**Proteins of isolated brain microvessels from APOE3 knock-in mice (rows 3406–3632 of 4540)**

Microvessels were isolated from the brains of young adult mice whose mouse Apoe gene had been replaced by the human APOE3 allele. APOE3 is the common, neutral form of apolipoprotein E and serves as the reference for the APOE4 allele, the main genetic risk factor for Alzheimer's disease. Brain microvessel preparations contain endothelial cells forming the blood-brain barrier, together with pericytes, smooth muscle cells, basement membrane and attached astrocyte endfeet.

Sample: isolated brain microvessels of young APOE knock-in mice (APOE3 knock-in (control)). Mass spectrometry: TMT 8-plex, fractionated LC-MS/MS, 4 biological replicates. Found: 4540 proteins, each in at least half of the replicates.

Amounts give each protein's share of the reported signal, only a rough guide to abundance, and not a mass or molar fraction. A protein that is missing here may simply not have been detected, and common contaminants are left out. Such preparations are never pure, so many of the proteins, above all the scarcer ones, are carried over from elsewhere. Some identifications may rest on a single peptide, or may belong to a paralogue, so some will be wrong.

Rapgef5 (Rap guanine nucleotide exchange factor 5): 46 ppm, annotated in: nucleus; Serp1 (Stress-associated endoplasmic reticulum protein 1): 46 ppm, annotated in: membrane and endoplasmic reticulum; Akap5 (A-kinase anchor protein 5): 46 ppm; Pgs1 (CDP-diacylglycerol--glycerol-3-phosphate 3-phosphatidyltransferase, mitochondrial): 45 ppm, annotated in: mitochondrion; Ndufaf1 (Complex I intermediate-associated protein 30, mitochondrial): 45 ppm; Lonp2 (Lon protease homolog 2, peroxisomal): 45 ppm, annotated in: peroxisome; Sec23b (Protein transport protein Sec23B): 45 ppm, annotated in: cytoplasmic vesicle and copii-coated vesicle membrane; Plxna1 (Plexin-A1): 45 ppm, annotated in: cell membrane; Limd1 (LIM domain-containing protein 1): 45 ppm, annotated in: cytoplasm and nucleus; Slc27a3 (Long-chain fatty acid transport protein 3): 45 ppm; Mtif3 (Translation initiation factor IF-3, mitochondrial): 45 ppm, annotated in: mitochondrion; Mrpl11 (Large ribosomal subunit protein uL11m): 45 ppm, annotated in: mitochondrion; Tomm5 (Mitochondrial import receptor subunit TOM5 homolog): 45 ppm, annotated in: mitochondrion; Ngly1 (Peptide-N(4)-(N-acetyl-beta-glucosaminyl)asparagine amidase): 45 ppm, annotated in: cytoplasm; Mtmr12 (Myotubularin-related protein 12): 45 ppm, annotated in: cytoplasm and sarcoplasmic reticulum; Polr2c (DNA-directed RNA polymerase II subunit RPB3): 45 ppm, annotated in: nucleus; Krr1 (KRR1 small subunit processome component homolog): 45 ppm, annotated in: nucleus and nucleolus; Ralb (Ras-related protein Ral-B): 45 ppm, annotated in: cell membrane and midbody; Nck1 (SH2/SH3 adapter protein Nck1): 45 ppm, annotated in: cytoplasm and endoplasmic reticulum; P2ry14 (P2Y purinoceptor 14): 45 ppm; Rbm28 (RNA-binding protein 28): 45 ppm, annotated in: nucleus and nucleolus; Bag1 (BAG family molecular chaperone regulator 1): 45 ppm, annotated in: nucleus and cytoplasm.
Ankle2 (Ankyrin repeat and LEM domain-containing protein 2): 45 ppm, annotated in: endoplasmic reticulum; Scn4b (Sodium channel regulatory subunit beta-4): 45 ppm, annotated in: cell membrane; Ccdc186 (Coiled-coil domain-containing protein 186): 45 ppm; Hacd2 (Very-long-chain (3R)-3-hydroxyacyl-CoA dehydratase 2): 45 ppm, annotated in: endoplasmic reticulum; Cnnm2 (Metal transporter CNNM2): 45 ppm, annotated in: cell membrane; Tbrg4 (FAST kinase domain-containing protein 4): 45 ppm, annotated in: mitochondrion; Nars1 (Asparagine--tRNA ligase, cytoplasmic): 45 ppm, annotated in: cytoplasm; Utp23 (rRNA-processing protein UTP23 homolog): 45 ppm, annotated in: nucleus and nucleolus; Sumo1 (Small ubiquitin-related modifier 1): 45 ppm, annotated in: nucleus and cytoplasm; Pnisr (Arginine/serine-rich protein PNISR): 44 ppm, annotated in: nucleus; Itpa (Inosine triphosphate pyrophosphatase): 44 ppm, annotated in: cytoplasm; Pld2 (Phospholipase D2): 44 ppm, annotated in: cell membrane; Dglucy (D-glutamate cyclase, mitochondrial): 44 ppm; Cops8 (COP9 signalosome complex subunit 8): 44 ppm, annotated in: cytoplasm and nucleus; Elp4 (Elongator complex protein 4): 44 ppm, annotated in: cytoplasm and nucleus; Fahd1 (Oxaloacetate tautomerase FAHD1, mitochondrial): 44 ppm, annotated in: mitochondrion and cytoplasm; Vps36 (Vacuolar protein-sorting-associated protein 36): 44 ppm, annotated in: cytoplasm and endosome; Bop1 (Ribosome biogenesis protein BOP1): 44 ppm, annotated in: nucleus and nucleolus; Bnip2 (BCL2/adenovirus E1B 19 kDa protein-interacting protein 2): 44 ppm, annotated in: cytoplasm and perinuclear region; Irf2bpl (Probable E3 ubiquitin-protein ligase IRF2BPL): 44 ppm, annotated in: nucleus; Hmg20a (High mobility group protein 20A): 44 ppm, annotated in: nucleus; Bckdk (Branched-chain alpha-ketoacid dehydrogenase kinase): 44 ppm, annotated in: mitochondrion.
Znf148 (Zinc finger protein 148): 44 ppm, annotated in: nucleus; Sigmar1 (Sigma non-opioid intracellular receptor 1): 44 ppm, annotated in: nucleus and cytoplasmic vesicle; Dyrk1a (Dual specificity tyrosine-phosphorylation-regulated kinase 1A): 44 ppm, annotated in: nucleus; Oas1a (2'-5'-oligoadenylate synthase 1A): 44 ppm, annotated in: cytoplasm and mitochondrion; Scoc (Short coiled-coil protein): 44 ppm, annotated in: Golgi and cytoplasm; Brix1 (Ribosome biogenesis protein BRX1 homolog): 44 ppm, annotated in: nucleus and nucleolus; Dmxl1 (DmX-like protein 1): 44 ppm; Plch1 (1-phosphatidylinositol 4,5-bisphosphate phosphodiesterase eta-1): 44 ppm, annotated in: cytoplasm and membrane; Haus1 (HAUS augmin-like complex subunit 1): 44 ppm, annotated in: cytoplasm and cytoskeleton; Bms1 (BMS1 homolog, ribosome assembly protein (Yeast)): 44 ppm; Fas (Tumor necrosis factor receptor superfamily member 6): 44 ppm, annotated in: cell membrane and membrane raft; Pik3r1 (Phosphatidylinositol 3-kinase regulatory subunit alpha): 44 ppm; Nhsl1 (NHS-like protein 1): 44 ppm; Yars2 (Tyrosine--tRNA ligase, mitochondrial): 44 ppm, annotated in: mitochondrion; Scamp4 (Secretory carrier-associated membrane protein 4): 44 ppm, annotated in: membrane; Sugp1 (SURP and G-patch domain-containing protein 1): 44 ppm, annotated in: nucleus; Ppme1 (Protein phosphatase methylesterase 1): 44 ppm; Ngp (Neutrophilic granule protein): 43 ppm, annotated in: secreted and cytoplasmic granule; Fhl5 (Four and a half LIM domains protein 5): 43 ppm, annotated in: nucleus; Iah1 (Isoamyl acetate-hydrolyzing esterase 1 homolog): 43 ppm; Pcsk1n (ProSAAS): 43 ppm, annotated in: secreted and Golgi; Ccz1 (Vacuolar fusion protein CCZ1 homolog): 43 ppm, annotated in: lysosome.
Dnajc30 (DnaJ homolog subfamily C member 30, mitochondrial): 43 ppm, annotated in: mitochondrion; Sephs2 (Selenide, water dikinase 2): 43 ppm; Myl10 (Myosin regulatory light chain 10): 43 ppm; Zswim8 (Zinc finger SWIM domain-containing protein 8): 43 ppm, annotated in: cytoplasm and cytosol; Armcx2 (Armadillo repeat-containing X-linked protein 2): 43 ppm, annotated in: mitochondrion; Wdr61 (WD repeat-containing protein 61): 43 ppm; Dnase2 (Deoxyribonuclease-2-alpha): 43 ppm, annotated in: lysosome; Srek1 (Splicing regulatory glutamine/lysine-rich protein 1): 43 ppm, annotated in: nucleus; Pikfyve (1-phosphatidylinositol 3-phosphate 5-kinase): 43 ppm, annotated in: endosome membrane and early endosome membrane; Stk38l (Serine/threonine-protein kinase 38-like): 43 ppm, annotated in: cytoplasm and cytoskeleton; Dock7 (Dedicator of cytokinesis protein 7): 43 ppm, annotated in: cell projection and axon; Pbdc1 (Protein PBDC1): 43 ppm; Nup133 (Nuclear pore complex protein Nup133): 43 ppm, annotated in: nucleus and nuclear pore complex; Commd4 (COMM domain-containing protein 4): 43 ppm, annotated in: cytoplasm and nucleus; Park7 (Parkinson disease protein 7 homolog): 43 ppm, annotated in: cell membrane and cytoplasm; Dpm1 (Dolichol-phosphate mannosyltransferase subunit 1): 43 ppm, annotated in: endoplasmic reticulum; Rmdn2 (Regulator of microtubule dynamics protein 2): 43 ppm, annotated in: membrane and cytoplasm; Trim2 (Tripartite motif-containing protein 2): 43 ppm, annotated in: cytoplasm; Mtif2 (Translation initiation factor IF-2, mitochondrial): 43 ppm, annotated in: mitochondrion; Mtcl1 (Microtubule cross-linking factor 1): 43 ppm, annotated in: lateral cell membrane and apical cell membrane; Ephx3 (Epoxide hydrolase 3): 43 ppm; Crtc3 (CREB-regulated transcription coactivator 3): 43 ppm, annotated in: nucleus and cytoplasm.
Fxn (Frataxin, mitochondrial): 43 ppm, annotated in: mitochondrion and cytoplasm; Acyp1 (Acylphosphatase): 43 ppm; Ing5 (Inhibitor of growth protein 5): 42 ppm, annotated in: nucleus and chromosome; Cpne6 (Copine-6): 42 ppm, annotated in: cytoplasm and cell membrane; Nipa1 (Magnesium transporter NIPA1): 42 ppm, annotated in: cell membrane and early endosome; Tdrp (Testis development-related protein): 42 ppm, annotated in: nucleus and cytoplasm; Csnk1g1 (Casein kinase I isoform gamma-1): 42 ppm; Ccdc134 (Coiled-coil domain-containing protein 134): 42 ppm, annotated in: endoplasmic reticulum and secreted; Ica1 (Islet cell autoantigen 1): 42 ppm, annotated in: cytoplasm and cytosol; Mcrip1 (Mapk-regulated corepressor-interacting protein 1): 42 ppm, annotated in: nucleus and cytoplasm; Lef1 (Lymphoid enhancer binding factor 1, isoform CRA_b): 42 ppm; Rbl2 (Retinoblastoma-like protein 2): 42 ppm, annotated in: nucleus; Ecsit (Evolutionarily conserved signaling intermediate in Toll pathway, mitochondrial): 42 ppm, annotated in: cytoplasm and nucleus; Saysd1 (SAYSvFN domain-containing protein 1): 42 ppm, annotated in: endoplasmic reticulum and cytoplasmic vesicle membrane; Nap1l1 (Nucleosome assembly protein 1-like 1): 42 ppm, annotated in: nucleus and cytoplasm; Polr2j (DNA-directed RNA polymerase II subunit RPB11): 42 ppm, annotated in: nucleus; Ubr5 (E3 ubiquitin-protein ligase UBR5): 42 ppm; Commd3 (COMM domain-containing protein 3): 42 ppm, annotated in: cytoplasm and nucleus; Tigd2 (Tigger transposable element-derived protein 2): 42 ppm, annotated in: nucleus; Coq8b (Atypical kinase COQ8B, mitochondrial): 42 ppm, annotated in: mitochondrion and cytoplasm; Ciao2b (Cytosolic iron-sulfur assembly component 2B): 42 ppm, annotated in: nucleus and cytoplasm; Sco1 (Protein SCO1 homolog, mitochondrial): 42 ppm, annotated in: mitochondrion.
Sema6c (Semaphorin-6C): 42 ppm, annotated in: cell membrane; Kif1b (Kinesin-like protein KIF1B): 42 ppm, annotated in: cytoplasm and cytoskeleton; Kif13a (Kinesin-like protein KIF13A): 42 ppm, annotated in: Golgi and cytoplasm; Tomm22 (Mitochondrial import receptor subunit TOM22 homolog): 42 ppm, annotated in: mitochondrion; Plcd3 (1-phosphatidylinositol 4,5-bisphosphate phosphodiesterase delta-3): 42 ppm, annotated in: membrane and cytoplasm; Fbln5 (Fibulin-5): 42 ppm, annotated in: secreted and extracellular space; C030006K11Rik (UPF0598 protein C8orf82 homolog): 42 ppm; Ankib1 (Ankyrin repeat and IBR domain-containing protein 1): 42 ppm; Ckm (Creatine kinase M-type): 42 ppm, annotated in: cytoplasm; Yipf6 (Protein YIPF): 42 ppm; Ckmt1 (Creatine kinase U-type, mitochondrial): 42 ppm, annotated in: mitochondrion; Vstm4 (V-set and transmembrane domain-containing protein 4): 42 ppm, annotated in: cell membrane and secreted; Ces2g (Carboxylic ester hydrolase): 42 ppm; Rbm26 (RNA-binding protein 26): 42 ppm; Slc25a35 (Solute carrier family 25 member 35): 42 ppm; Dlgap4 (Disks large-associated protein 4): 42 ppm, annotated in: membrane; Mindy2 (Ubiquitin carboxyl-terminal hydrolase MINDY-2): 42 ppm; Pth1r (Parathyroid hormone/parathyroid hormone-related peptide receptor): 41 ppm, annotated in: cell membrane; Brd7 (Bromodomain-containing protein 7): 41 ppm, annotated in: nucleus and chromosome; Xpo5 (Exportin-5): 41 ppm, annotated in: nucleus and cytoplasm; Rbm10 (RNA-binding protein 10): 41 ppm, annotated in: nucleus; Pld3 (5'-3' exonuclease PLD3): 41 ppm, annotated in: endoplasmic reticulum and lysosome.
Cpsf7 (Cleavage and polyadenylation specificity factor subunit 7): 41 ppm, annotated in: nucleus and cytoplasm; Lss (Lanosterol synthase): 41 ppm, annotated in: endoplasmic reticulum; Prkch (Protein kinase C eta type): 41 ppm, annotated in: cytoplasm; Slc5a3 (Sodium/myo-inositol cotransporter): 41 ppm, annotated in: apical cell membrane and basolateral cell membrane; Amph (Amphiphysin): 41 ppm; Aaas (Aladin): 41 ppm, annotated in: nucleus and nuclear pore complex; Usp19 (Ubiquitin carboxyl-terminal hydrolase 19): 41 ppm; Kif5a (Kinesin heavy chain isoform 5A): 41 ppm, annotated in: cytoplasm and perinuclear region; Snrk (SNF-related serine/threonine-protein kinase): 41 ppm, annotated in: nucleus; Elp2 (Elongator complex protein 2): 41 ppm, annotated in: cytoplasm and nucleus; Sf1 (Splicing factor 1): 41 ppm; Trip6 (Thyroid receptor-interacting protein 6): 41 ppm, annotated in: cytoplasm and cytoskeleton; Ndel1 (Nuclear distribution protein nudE-like 1): 41 ppm, annotated in: cytoplasm and cytoskeleton; Rilpl1 (RILP-like protein 1): 41 ppm, annotated in: cytoplasm and cytosol; Trpm3 (Transient receptor potential cation channel subfamily M member 3): 41 ppm, annotated in: cell membrane; Adss2 (Adenylosuccinate synthetase isozyme 2): 41 ppm, annotated in: cytoplasm and mitochondrion; Abcd3 (ATP-binding cassette sub-family D member 3): 41 ppm, annotated in: peroxisome; Nmnat1 (Nicotinamide/nicotinic acid mononucleotide adenylyltransferase 1): 41 ppm, annotated in: nucleus and cytoplasm; Rabgef1 (Rab5 GDP/GTP exchange factor): 40 ppm, annotated in: cytoplasm and early endosome; Fmod (Fibromodulin): 40 ppm, annotated in: secreted and extracellular space; Pcnp (PEST proteolytic signal-containing nuclear protein): 40 ppm, annotated in: nucleus; Gramd4 (GRAM domain-containing protein 4): 40 ppm.
Lgals9 (Galectin): 40 ppm; Efemp1 (EGF-containing fibulin-like extracellular matrix protein 1): 40 ppm, annotated in: secreted and extracellular space; Gna12 (Guanine nucleotide-binding protein subunit alpha-12): 40 ppm, annotated in: cell membrane and lateral cell membrane; Maged2 (Maged2 protein): 40 ppm; Gba2 (Non-lysosomal glucosylceramidase): 40 ppm, annotated in: endoplasmic reticulum and Golgi; Ptges3 (Prostaglandin E synthase 3): 40 ppm; Sytl4 (Synaptotagmin-like protein 4): 40 ppm, annotated in: membrane and cytoplasmic vesicle; Itgam (Integrin alpha-M): 40 ppm; Eif3j2 (Eukaryotic translation initiation factor 3 subunit J-B): 40 ppm, annotated in: cytoplasm; Luc7l (Putative RNA-binding protein Luc7-like 1): 40 ppm; Coil (Coilin): 40 ppm, annotated in: nucleus and cajal body; Znf366 (Zinc finger protein 366): 40 ppm, annotated in: nucleus; Psme3 (Proteasome activator complex subunit 3): 40 ppm, annotated in: nucleus and cytoplasm; Patl1 (Protein PAT1 homolog 1): 40 ppm, annotated in: cytoplasm and p-body; Rbp1 (Retinol-binding protein 1): 40 ppm, annotated in: cytoplasm and lipid droplet; Efnb1 (Ephrin-B1): 40 ppm, annotated in: cell membrane and membrane raft; Tril (TLR4 interactor with leucine rich repeats): 40 ppm, annotated in: membrane; Ppp1ca (Serine/threonine-protein phosphatase PP1-alpha catalytic subunit): 39 ppm, annotated in: cytoplasm and nucleus; Prpf40b (Pre-mRNA-processing factor 40 homolog B): 39 ppm; Rcsd1 (CapZ-interacting protein): 39 ppm; Myl7 (Myosin regulatory light chain 2, atrial isoform): 39 ppm; Nat10 (RNA cytidine acetyltransferase): 39 ppm, annotated in: nucleus and nucleolus.
Rbbp5 (Retinoblastoma-binding protein 5): 39 ppm, annotated in: nucleus; Cryz (Quinone oxidoreductase): 39 ppm, annotated in: cytoplasm; Zmym2 (Zinc finger MYM-type protein 2): 39 ppm, annotated in: nucleus; Dusp3 (Dual-specificity protein phosphatase 3): 39 ppm; Mgll (Monoglyceride lipase): 39 ppm; Slc38a11 (Putative sodium-coupled neutral amino acid transporter 11): 39 ppm, annotated in: membrane; Zc3hc1 (Zinc finger C3HC-type protein 1): 39 ppm, annotated in: nucleus; Mtch1 (Mitochondrial carrier homolog 1): 39 ppm, annotated in: mitochondrion; Lipe (Hormone-sensitive lipase): 39 ppm; Tamm41 (Phosphatidate cytidylyltransferase, mitochondrial): 39 ppm; Eif4e3 (Eukaryotic translation initiation factor 4E type 3): 39 ppm; Sdhaf2 (Succinate dehydrogenase assembly factor 2, mitochondrial): 39 ppm, annotated in: mitochondrion; Prpsap1 (Phosphoribosyl pyrophosphate synthase-associated protein 1): 39 ppm; Eva1b (Protein eva-1 homolog B): 39 ppm, annotated in: membrane; Poc5 (Centrosomal protein POC5): 39 ppm, annotated in: cytoplasm and cytoskeleton; Farp2 (FERM, ARHGEF and pleckstrin domain-containing protein 2): 39 ppm; Mrps5 (Small ribosomal subunit protein uS5m): 39 ppm, annotated in: mitochondrion; Nfix (Nuclear factor 1 X-type): 39 ppm, annotated in: nucleus; Mtcp1 (Protein p13 MTCP-1): 39 ppm; Nudcd1 (NudC domain-containing protein 1): 39 ppm, annotated in: cytoplasm and nucleus; Ak4 (Adenylate kinase 4, mitochondrial): 39 ppm, annotated in: mitochondrion; Opa3 (Optic atrophy 3 protein homolog): 39 ppm, annotated in: mitochondrion.
Spg21 (Maspardin): 39 ppm, annotated in: cytoplasm; Rab6b (Ras-related protein Rab-6B): 38 ppm, annotated in: Golgi and endoplasmic reticulum; Srp14 (Signal recognition particle 14 kDa protein): 38 ppm, annotated in: cytoplasm; Lclat1 (Lysocardiolipin acyltransferase 1): 38 ppm, annotated in: endoplasmic reticulum; Sh3bp1 (SH3 domain-binding protein 1): 38 ppm, annotated in: cell projection and cell junction; Lamtor1 (Ragulator complex protein LAMTOR1): 38 ppm, annotated in: lysosome and late endosome membrane; Abce1 (ATP-binding cassette sub-family E member 1): 38 ppm, annotated in: cytoplasm and mitochondrion; Smarcd1 (SWI/SNF-related matrix-associated actin-dependent regulator of chromatin subfamily D member 1): 38 ppm, annotated in: nucleus; Anapc4 (Anaphase-promoting complex subunit 4): 38 ppm, annotated in: nucleus; B9d1 (B9 domain-containing protein 1): 38 ppm, annotated in: cytoplasm and cytoskeleton; Rab5b (Ras-related protein Rab-5B): 38 ppm, annotated in: cell membrane and early endosome membrane; H2-T23 (H-2 class I histocompatibility antigen, D-37 alpha chain): 38 ppm, annotated in: membrane; Pcdhgc3 (Protocadherin gamma C3): 38 ppm; Ifnar2 (Interferon alpha/beta receptor 2): 38 ppm, annotated in: cell membrane and secreted; Cyth1 (Cytohesin-1): 38 ppm; Ranbp9 (Ran-binding protein 9): 38 ppm, annotated in: cytoplasm and cell membrane; Arf6 (ADP-ribosylation factor 6): 38 ppm, annotated in: cytoplasm and cytosol; Nagk (N-acetyl-D-glucosamine kinase): 38 ppm; Pla2g4a (Cytosolic phospholipase A2): 38 ppm, annotated in: cytoplasm and Golgi; Cdh13 (Cadherin-13): 38 ppm, annotated in: cell membrane and cytoplasm; Gss (Glutathione synthetase): 38 ppm; Serinc3 (Serine incorporator 3): 38 ppm, annotated in: cell membrane and Golgi.
Afg2a (ATPase family gene 2 protein homolog A): 38 ppm, annotated in: cytoplasm and mitochondrion; Unc13b (Protein unc-13 homolog B): 38 ppm; H2bc26 (Histone H2B type 3-B): 38 ppm, annotated in: nucleus and chromosome; Krt7 (Keratin, type II cytoskeletal 7): 38 ppm; Sh3bp4 (SH3 domain-binding protein 4): 38 ppm, annotated in: membrane and clathrin-coated pit; Jmjd6 (Bifunctional arginine demethylase and lysyl-hydroxylase JMJD6): 38 ppm, annotated in: nucleus and nucleoplasm; Kat7 (Histone acetyltransferase KAT7): 38 ppm, annotated in: nucleus and chromosome.